**Mus musculus Kcnma1, Calcium-activated potassium channel subunit alpha-1**

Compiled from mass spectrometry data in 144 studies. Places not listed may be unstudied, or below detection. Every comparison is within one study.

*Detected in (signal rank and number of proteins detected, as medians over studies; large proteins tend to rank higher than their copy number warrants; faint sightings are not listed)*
• thalamus	#1200 of 8800 (1 study)
• prefrontal cortex	#1400 of 5600 (4 studies, 1200 to 4200)
• medial prefrontal cortex	#950 of 2400 (1 study)
• triceps brachii muscle	#880 of 2000 (1 study)
• cerebral cortex	#1700 of 5600 (12 studies, middle half 1300 to 2100)
• cerebellum	#1800 of 6600 (5 studies, 1400 to 1900)
• striatum	#1800 of 6100 (6 studies, 1300 to 3100)
• hippocampus	#1600 of 4400 (35 studies, middle half 1200 to 1800)
• corpus callosum	#1700 of 5100 (2 studies)
• brain	#1900 of 5800 (33 studies, middle half 1300 to 2100)
• dentate gyrus	#1800 of 3800 (2 studies, 1700 to 1900)
• cortex	#2200 of 5400 (2 studies, 1400 to 3000)
• gastrocnemius muscle	#1700 of 3100 (4 studies, 1100 to 2900)
• superior mesenteric artery	#1500 of 2400 (1 study)
• cortical neurons	#2500 of 6500 (4 studies, 1200 to 5100)
• hippocampal graft (Homo sapiens with Mus musculus)	#2900 of 7600 (1 study)
• mixed forebrain culture	#1900 of 3300 (1 study)
• soleus muscle	#2400 of 5000 (3 studies, 2200 to 2700)
• thoracic aorta	#3000 of 7900 (1 study)
• primary neurons	#3300 of 9200 (1 study)
• ventral tegmental area	#2000 of 3200 (1 study)
• hypothalamus	#3100 of 6700 (4 studies, 1300 to 3200)
• quadriceps muscle	#2400 of 4200 (2 studies, 2100 to 2700)
• hippocampal CA pyramidal cell layer	#2300 of 3800 (1 study)
• stomach	#3400 of 7700 (3 studies, 2700 to 4400)
• large intestine	#3400 of 7300 (1 study)
• aorta	#2600 of 4000 (2 studies, 2300 to 2900)
• hippocampal neurons	#3600 of 7300 (2 studies, 3200 to 3900)
• skeletal muscle	#3600 of 6600 (2 studies, 2800 to 4500)
• jejunum	#4100 of 7600 (2 studies, 2500 to 5600)
• nucleus accumbens	#3600 of 5400 (1 study)
• MIN6 cells	#4500 of 8300 (1 study)
• kidney	#5200 of 11000 (1 study)
• forebrain	#4600 of 7600 (1 study)
• colon	#5200 of 9400 (2 studies, 4800 to 5600)
• spinal cord	#4700 of 6900 (1 study)
• retina	#5100 of 7300 (1 study)

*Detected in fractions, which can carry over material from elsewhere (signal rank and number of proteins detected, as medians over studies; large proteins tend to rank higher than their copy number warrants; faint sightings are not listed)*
• forebrain, integral membranes	#270 of 1900 (1 study)
• prefrontal cortex, synaptic membranes	#350 of 3100 (1 study)
• brain, membranes	#450 of 3900 (3 studies, 380 to 1000)
• cerebral cortex, synaptoneurosomes	#700 of 8600 (1 study)
• hippocampus, synaptic membranes	#410 of 2900 (1 study)
• striatum, synaptic membranes	#570 of 2700 (2 studies, 550 to 580)
• brain, synaptoneurosomes	#810 of 4300 (1 study)
• hippocampus, synaptosomes	#950 of 4900 (4 studies, 630 to 1400)
• hippocampus, P2 membrane fraction	#760 of 2900 (1 study)
• cerebral cortex, synaptosomes	#1300 of 6400 (2 studies, 1200 to 1500)
• cortical neuron neurites, neurites	#1200 of 4500 (1 study)

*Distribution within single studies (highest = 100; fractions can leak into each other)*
• brain 100, kidney 22, liver 18
• brain 100, liver 26, kidney 23
• brain 100, stomach 55, large intestine 41, skeletal muscle 35
• hippocampus 100, frontal cortex 89, septum 72, striatum 70, down to tectum 46

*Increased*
• brain of C57BL/6J mice; 4 weeks vs 1 week of age: 2.4× (n=9)
• pancreatic islets of female mice; beta-cell Vps41 knockout vs floxed control: 3.7× (n=3)

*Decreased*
• gastrocnemius muscle of adult male mice; COX10 knockout vs wild type: 3.1× (n=3)
• CD11b-positive microglia isolated from cerebrum of mice; APP NL-G-F knock-in vs wild type, 12 months old: 2.3× (n=3)

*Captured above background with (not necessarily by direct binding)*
• streptavidin pull-downs of biotinylated proteins from isolated cortical blood vessels of adult mice with astrocyte-specific AAV expression; astrocyte TurboID endfoot pull-down vs tdTomato control pull-down, both PBS-injected: 2.5× (n=3)
• streptavidin pull-downs from somatosensory cortex of Tlx3-Cre mice (layer 5 IT neurons); PSD-targeted TurboID vs no TurboID: 3.3× (n=2)
• streptavidin pull-downs from somatosensory cortex of Sim1-Cre mice (layer 5 PT neurons); PSD-targeted TurboID vs no TurboID: 2.7× (n=2)
• streptavidin pull-downs from striatum of adult mice with APEX2 expressed in dopaminergic neurons; APEX2 labeling vs APEX2-negative control: quantified only in Str APEX2 (n=4)

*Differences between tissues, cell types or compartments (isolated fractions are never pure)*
• Mus musculus; brain capillary fraction vs whole brain lysate: quantified only in whole brain (n=4)
• Mus musculus; isolated brain endothelial cells vs full brain tissue: 24× lower (n=4)
• Mus musculus synaptic membranes; cerebellum vs hippocampus, males: 2.9× lower (n=4)
• Mus musculus; cerebellum vs frontal cortex: 1.8× lower (n=8)
• Mus musculus; kidney vs brain: 4.5× lower (n=2)
• Mus musculus; kidney vs brain: 4.4× lower (n=2)
• Mus musculus; liver vs brain: 5.5× lower (n=2)
• Mus musculus; liver vs brain: 4× lower (n=2)

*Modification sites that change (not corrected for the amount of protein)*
• S728 phosphorylation (Q08460): cultured hippocampal neurons from mouse embryos (DIV21); high KCl (56 mM, 5 min) vs low KCl (5.6 mM, 5 min): 1.7× higher (n=4)